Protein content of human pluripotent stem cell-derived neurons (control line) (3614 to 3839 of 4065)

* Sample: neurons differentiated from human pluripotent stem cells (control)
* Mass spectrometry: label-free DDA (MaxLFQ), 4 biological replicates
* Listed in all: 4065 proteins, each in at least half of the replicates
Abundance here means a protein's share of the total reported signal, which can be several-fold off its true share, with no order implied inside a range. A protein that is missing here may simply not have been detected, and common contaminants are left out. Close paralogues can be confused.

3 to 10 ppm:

* A0A1W2PRB8 – Cofactor required for Sp1 transcriptional activation subunit 6
* AAAS
* ABCB7
* ABCF3
* ACAD8
* ACBD6
* ACTR8
* AFG2A
* AFTPH
* AHCYL2
* ALG2
* ALPL
* ANAPC1
* ANKRD50
* AP1S1
* ARL1
* ARMC8
* ATP5ME
* ATP8A1
* ATPAF2
* ATXN3
* AUP1
* B4GAT1
* BAG5
* BCL11A
* BRAT1
* BRD8
* BYSL
* C18orf32
* C5orf24
* C8orf33
* CALB2
* CAPN5
* CASC3
* CDKN1C
* CEMIP2
* CLPTM1L
* CNR1
* COG3
* COL5A2
* CPNE4
* CSNK1G3
* CUL7
* CUX1
* CWF19L1
* DAXX
* DDX20
* DDX27
* DDX3Y
* DDX41
* DDX56
* DHX40
* DIMT1
* DNAAF5
* DNAJB2
* DNAJC3
* DPY19L1
* DTX3
* EED
* EIPR1
* ELP6
* EMC3
* EP400
* EPHA3
* EPHA5
* EPS8
* FAM114A1
* FASTKD2
* FAT3
* FHIP2A
* FLAD1
* GET4
* GGT7
* GID8
* GINS4
* GMEB2/GMEB1
* GOSR1
* GPALPP1
* GPRASP2/GPRASP1
* GPX7
* GPX8
* GRK5
* HEATR5B
* HIF1AN
* HLA-C
* HLCS
* HLTF
* HOMER1
* HSD11B2
* IGFBP2
* INTS13
* INTS14
* ISG15
* ITPRIP
* KCTD1/KCTD21/KCTD15
* KDM1B
* KDM4B
* KIAA0513
* KIAA1143
* KIAA1549
* KIAA2013
* KMT2A
* L2HGDH
* LDLR
* LMCD1
* LRIG1
* MAIP1
* MAP7
* MBLAC2
* MCF2L
* MDGA1
* MED12
* MED23
* MED29
* MED8
* MFGE8
* MICAL3
* MMGT1
* MPDU1
* MPDZ
* MRPL11
* MRPL33
* MRPS28
* MSL1
* MSRB2
* MTMR9
* MTSS2
* MYO1C
* NAB2
* NACC1
* NADK2
* NAGLU
* NDUFAF1
* NEDD1
* NOP16
* NOP53
* NRF1
* NT5C3A
* ODF2
* OPA3
* ORC3
* OSBPL1A
* PCGF2
* PIK3R4
* PIP4P1
* PIP5K1A
* PIP5K1C
* PLEKHA7
* PMM2
* PNISR
* PNPT1
* PSD2
* PSMG1
* PTPN9
* PURA
* QTRT1
* RAB12
* RAP2A
* RAPH1
* RCL1
* RFTN1
* RILPL1
* RND3
* RNGTT
* ROBO2
* RPTOR
* RRP7A
* RUSF1
* SALL2
* SCAF11
* SCRN2
* SCRT1/SCRT2
* SETD3
* SIRT3
* SLC22A17
* SMG8
* SNRNP27
* SOX2
* SPAST
* SRBD1
* STAT3
* STMN3
* STX16
* STXBP3
* SURF6
* SYT2
* TAF6
* TAMM41
* TARS3
* TAX1BP3
* TBC1D17
* TES
* TH
* THNSL1
* THOC5
* THUMPD3
* TLN2
* TMBIM6
* TMEM87A
* TOX4
* TPD52
* TRAF6
* TRAPPC1
* TRIP4
* TTI1
* UCK2
* URB1
* USP48
* VMA12
* VPS37A
* VPS50
* VPS53
* WDR20
* WDR91
* WNK3
* XRCC4
* XXYLT1
* YBX3
* ZBTB18
* ZFY/ZFX
* ZNF143/ZNF76
* ZNF24
* ZNF346
* ZNF451
* ZNF516
* ZNF787